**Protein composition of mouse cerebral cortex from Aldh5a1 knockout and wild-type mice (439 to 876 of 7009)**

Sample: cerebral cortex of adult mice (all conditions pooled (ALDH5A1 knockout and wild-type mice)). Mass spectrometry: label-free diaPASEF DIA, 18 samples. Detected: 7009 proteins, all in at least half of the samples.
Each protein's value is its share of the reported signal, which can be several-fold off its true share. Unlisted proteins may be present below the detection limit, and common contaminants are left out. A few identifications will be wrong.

Psma5: 410 ppm; Hmgb1: 410 ppm; Acsl6: 410 ppm; Rpl5: 400 ppm; Stip1: 400 ppm; Psat1: 400 ppm; Cyfip2: 400 ppm; Ndufv1: 400 ppm; Slc6a11: 400 ppm; Npepps: 400 ppm; Arpc1a: 390 ppm; Rps28: 390 ppm.
Ap2a2: 390 ppm; Samm50: 390 ppm; Eef1d: 390 ppm; Eftud2: 390 ppm; Sfpq: 390 ppm; Prrt2: 390 ppm; Cyfip1: 390 ppm; V9GXQ2: 380 ppm; Crym: 380 ppm; Cd81: 380 ppm; Nme1nme2: 380 ppm; Phgdh: 380 ppm.
Map4: 380 ppm; Psma6: 380 ppm; Pdxk: 380 ppm; Ndufa9: 380 ppm; Coro1a: 380 ppm; Cct6a: 380 ppm; Rps16: 380 ppm; Rpl10: 370 ppm; Mtpn: 370 ppm; Ank2: 370 ppm; Fasn: 370 ppm; Gng2: 370 ppm.
Septin3: 370 ppm; Ddx39b: 370 ppm; Gsk3b: 370 ppm; Kif5c: 370 ppm; Tuba8: 370 ppm; Psmb6: 370 ppm; Epb41l1: 360 ppm; Rab2a: 360 ppm; Slc3a2: 360 ppm; P4hb: 360 ppm; Rps4x: 360 ppm; Slc4a4: 360 ppm.
Prkacb: 360 ppm; Ankrd24: 360 ppm, found in 13 of 18; Arpc4: 360 ppm; H1-5: 360 ppm; Slc25a11: 360 ppm; Dlg4: 360 ppm; Hnrnpr: 360 ppm; Abracl: 360 ppm; Pygm: 360 ppm; Cct3: 360 ppm; Hspa4: 360 ppm; Arpc5: 350 ppm.
Lin7a: 350 ppm; Canx: 350 ppm; Dnaja1: 350 ppm; Palm: 350 ppm; Dctn2: 350 ppm; Dars1: 350 ppm; Lasp1: 350 ppm; Pcsk1n: 350 ppm; Acot7: 350 ppm; Calb2: 350 ppm; Capza2: 350 ppm; Napa: 350 ppm.
Rab3c: 350 ppm; Rpl18: 350 ppm; Mtco1: 350 ppm; Vps29: 350 ppm; Aak1: 350 ppm; Prkar2b: 340 ppm; Tecr: 340 ppm; Eloc: 340 ppm; Asrgl1: 340 ppm; Rpl11: 340 ppm; Erh: 340 ppm; Picalm: 340 ppm.
Rpl21: 340 ppm; Dpp10: 340 ppm; Cndp2: 340 ppm; Akr1a1: 340 ppm; Ak3: 340 ppm; Idh3b: 340 ppm; Atl1: 340 ppm; Tppp: 340 ppm; Eral1: 340 ppm; Atp5po: 340 ppm; Add2: 340 ppm; Plcb1: 330 ppm.
Bin2: 330 ppm; Pafah1b1: 330 ppm; Anp32a: 330 ppm; Rpl31: 330 ppm; Nsfl1c: 330 ppm; Gm49804: 330 ppm; Nckap1: 330 ppm; Rplp0: 330 ppm; Ctbp1: 330 ppm; Ensa: 330 ppm; Slc32a1: 330 ppm; Pdp2: 330 ppm.
Cyb5a: 330 ppm; Anp32b: 330 ppm; Urgcp: 330 ppm; Ap3b2: 320 ppm; Tmem65: 320 ppm; Cttn: 320 ppm; Baiap2: 320 ppm; Rps27l: 320 ppm; Glul: 320 ppm; Phyhip: 320 ppm; Hsph1: 320 ppm; Pgls: 320 ppm.
Sfxn1: 320 ppm; Grb2: 320 ppm; Tnr: 320 ppm; Slc17a7: 320 ppm; Rpl10a: 320 ppm; Cct4: 320 ppm; Hspa12a: 320 ppm; Cfl2: 320 ppm; E9Q035: 320 ppm; Kmt2a: 320 ppm; Ubqln2: 320 ppm; Usp5: 320 ppm.
Ivd: 320 ppm; Calb1: 320 ppm; Rpl9: 310 ppm; Ap1b1: 310 ppm; Cadm1: 310 ppm; Trim28: 310 ppm; Myo5a: 310 ppm; Mal2: 310 ppm; Apoo: 310 ppm; Map1lc3a: 310 ppm; Idh3g: 310 ppm; Ndufb6: 310 ppm.
Ank3: 310 ppm; Ogdhl: 310 ppm; Rpl7: 310 ppm; Ndrg3: 310 ppm; Cept1: 310 ppm, found in 16 of 18; Mcu: 310 ppm; Hnrnpm: 310 ppm; Rtn1: 300 ppm; Ncan: 300 ppm; Slc6a8: 300 ppm; Ndufs7: 300 ppm; Rps7: 300 ppm.
Lmnb1: 300 ppm; Rab6b: 300 ppm; Myh10: 300 ppm; Adap1: 300 ppm; Skp1: 300 ppm; Pcx: 300 ppm; Ndufb5: 300 ppm; Sgta: 300 ppm; Gls: 300 ppm; Hif1an: 300 ppm, found in 16 of 18; Rpl23: 300 ppm; Actr2: 300 ppm.
Rap2a: 300 ppm; Rpn1: 300 ppm; Pgrmc2: 290 ppm; Tkt: 290 ppm; Rpl4: 290 ppm; Rpl30: 290 ppm; Pgm2l1: 290 ppm; Sh3bgrl: 290 ppm; Sirpa: 290 ppm; Sars1: 290 ppm; Wdr7: 290 ppm; Qdpr: 290 ppm.
Ppp1cc: 290 ppm; Aldh6a1: 290 ppm; Ncl: 290 ppm; Gng4: 290 ppm; Eif4b: 290 ppm; Set: 290 ppm; Kif2a: 290 ppm; Arf5: 280 ppm; Epb41l3: 280 ppm; Arfgap1: 280 ppm; Slc30a3: 280 ppm; Rpl23a: 280 ppm.
Cotl1: 280 ppm; Acly: 280 ppm; St13: 280 ppm; Pabpc1: 280 ppm; Psmc6: 280 ppm; Acat1: 280 ppm; Acsbg1: 280 ppm; Dynlrb1: 280 ppm; Ddt: 280 ppm; Slc2a1: 280 ppm; Impa1: 280 ppm; Atp6v1f: 280 ppm.
Prelp: 280 ppm; Mtch2: 280 ppm; Pin1: 280 ppm; Aldh1l1: 280 ppm; Gabra1: 280 ppm; Pi4ka: 280 ppm; Dnm1l: 280 ppm; Ndufa2: 270 ppm; Taldo1: 270 ppm; Gnb4: 270 ppm; Ppa1: 270 ppm; Get3: 270 ppm.
Pals2: 270 ppm; Atp1a4: 270 ppm; Dusp3: 270 ppm; Srsf7: 270 ppm; Sfxn3: 270 ppm; Ube2k: 270 ppm; Gatd3: 270 ppm; Rab5b: 270 ppm; Rpl34: 270 ppm; Cct5: 270 ppm; Sgip1: 270 ppm; Oat: 270 ppm.
Por: 270 ppm; Nipsnap1: 270 ppm; Mapre1: 270 ppm; Cdh2: 260 ppm; Hnrnpa3: 260 ppm; Arl8a: 260 ppm; Pygb: 260 ppm; Phpt1: 260 ppm; Mapre2: 260 ppm; Acaa2: 260 ppm; Ppp2ca: 260 ppm; Rpl18a: 260 ppm.
Eif3a: 260 ppm; Dchs1: 260 ppm; Rps23: 260 ppm; Hnrnpc: 260 ppm; Npm1: 260 ppm; Ap3m2: 260 ppm; Map2k1: 260 ppm; Rps26: 260 ppm; Eif4h: 260 ppm; Cspg5: 260 ppm; Ndufa5: 260 ppm; Eif1b: 260 ppm.
Ckmt1: 260 ppm; Tmx4: 260 ppm; Ppp1r7: 260 ppm; Ndufb4: 260 ppm; Psmd2: 260 ppm; Tspan7: 260 ppm; Pgd: 260 ppm; Arhgef2: 260 ppm; Cd47: 260 ppm; Arpc2: 260 ppm; Bsn: 260 ppm; Ndufa8: 260 ppm.
Yars1: 260 ppm; Psmd11: 260 ppm; Ncs1: 260 ppm; Cd200: 260 ppm; Ube2m: 260 ppm; Atp6v1h: 260 ppm; Scamp1: 250 ppm; Actn4: 250 ppm; Etfb: 250 ppm; Crk: 250 ppm; Psmb4: 250 ppm; Rpl19: 250 ppm.
Acadl: 250 ppm; Rpl24: 250 ppm; Celf2: 250 ppm; Gng12: 250 ppm; Cand1: 250 ppm; Uqcrq: 250 ppm; Gm20431: 250 ppm; Epdr1: 250 ppm; Cxadr: 250 ppm; Ppid: 250 ppm; Pdxp: 250 ppm; Psd3: 250 ppm.
Pak3: 250 ppm; Tomm70: 250 ppm; Gstm1: 250 ppm; Slc8a1: 250 ppm; Ppfia1: 250 ppm; Pura: 250 ppm; Mpc1: 240 ppm; Pitpna: 240 ppm; Cct7: 240 ppm; Serbp1: 240 ppm; Gdap1l1: 240 ppm; Gspt1: 240 ppm.
Mapk3: 240 ppm; Dad1: 240 ppm; Pcbp1: 240 ppm; Ngef: 240 ppm; Crip2: 240 ppm; Rpl36: 240 ppm; Pdia6: 240 ppm; Rpl32: 240 ppm; Septin8: 240 ppm; Gnaq: 240 ppm; Negr1: 240 ppm; Rab1b: 240 ppm.
Grin2b: 240 ppm; Hnrnpul2: 240 ppm; Pcmt1: 240 ppm; Timm10: 240 ppm; Ap2m1: 240 ppm; Srr: 240 ppm; Cap1: 240 ppm; Srsf6: 240 ppm; Thop1: 240 ppm; Elob: 240 ppm; Atp2b3: 240 ppm; Rab10: 240 ppm.
Paics: 240 ppm; Ppp1r9b: 240 ppm; Ctnnb1: 240 ppm; E9PZM8: 240 ppm; Gnb5: 230 ppm; Cst3: 230 ppm; Ola1: 230 ppm; Rpl29: 230 ppm; Cttnbp2nl: 230 ppm; Kpnb1: 230 ppm; Tsn: 230 ppm; Sv2b: 230 ppm.
Park7: 230 ppm; Rgs6: 230 ppm; Ssr1: 230 ppm; Gria2: 230 ppm; Syn3: 230 ppm; Fat2: 230 ppm; Psma1: 230 ppm; Ndufa12: 230 ppm; Hadha: 230 ppm; Eif3f: 230 ppm; Slc38a3: 230 ppm; Ndufab1: 230 ppm.
Arl6ip5: 230 ppm; Sri: 230 ppm; Trim3: 230 ppm; Slc8a2: 230 ppm; Hdgfl3: 230 ppm; Acat2: 230 ppm; Hnrnpdl: 230 ppm; Kyat3: 230 ppm; Banf1: 220 ppm; Cadps2: 220 ppm; Mat2a: 220 ppm; Pip5k1c: 220 ppm.
Dhrs1: 220 ppm; Timm13: 220 ppm; Arpc5l: 220 ppm; Ca2: 220 ppm; Psmd3: 220 ppm; Adh5: 220 ppm; Vapb: 220 ppm; Gak: 220 ppm; Vamp1: 220 ppm; Actr5: 220 ppm; Lancl2: 220 ppm; Gstp1: 220 ppm.
Dync1li1: 220 ppm; Sh3glb2: 220 ppm; Tnc: 220 ppm; Ptpa: 220 ppm; Aars1: 220 ppm; Cpne6: 220 ppm; Cdh23: 220 ppm; Dcx: 220 ppm; Tomm20: 220 ppm; Pcp4l1: 220 ppm; Ube2l3: 220 ppm; Syncrip: 220 ppm.
Rpl28: 220 ppm; Srm: 220 ppm; Hspa12b: 220 ppm; Necap1: 220 ppm; Camk2n1: 220 ppm; Psmd1: 210 ppm; Ndufb3: 210 ppm; Hsbp1: 210 ppm; Bpnt1: 210 ppm; Etfa: 210 ppm; Naca: 210 ppm; Ndufs6: 210 ppm.
Actr1b: 210 ppm; Sub1: 210 ppm; Psmb1: 210 ppm; Slc6a17: 210 ppm; Sdhc: 210 ppm; Glrx: 210 ppm; Elavl4: 210 ppm; Stx7: 210 ppm; Cirbp: 210 ppm; Psmb2: 210 ppm; Me1: 210 ppm; Rad23b: 210 ppm.
Lrpprc: 210 ppm; Ranbp1: 210 ppm; Nap1l4: 210 ppm; Mocs3: 210 ppm; Rpl17: 210 ppm; Hadhb: 210 ppm; Idh2: 210 ppm; Sdc3: 210 ppm; Prkcb: 210 ppm; Atp5pb: 210 ppm; Praf2: 210 ppm; Add3: 210 ppm.
Fabp3: 210 ppm; Ctnna2: 210 ppm; Atp6v1d: 210 ppm; Nras: 210 ppm; Nrcam: 210 ppm; Snx3: 200 ppm; Dync1i2: 200 ppm; Ahcy: 200 ppm; Oxr1: 200 ppm; Ctsd: 200 ppm; Esd: 200 ppm; Hprt1: 200 ppm.
Alcam: 200 ppm; Psma3: 200 ppm; Tom1l2: 200 ppm; Fh: 200 ppm; Pip4k2b: 200 ppm; Myl12b: 200 ppm.